# TBCD (Tubulin-specific chaperone D), Felis catus

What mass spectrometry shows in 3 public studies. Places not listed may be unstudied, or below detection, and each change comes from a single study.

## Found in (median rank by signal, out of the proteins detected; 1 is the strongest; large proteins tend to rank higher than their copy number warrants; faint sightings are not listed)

  connective tissue | #190 of 1800 (1 study)
  oocytes | #560 of 3200 (1 study)
  skeletal muscle | #1100 of 2100 (1 study)
  renal cortex | #1600 of 2600 (1 study)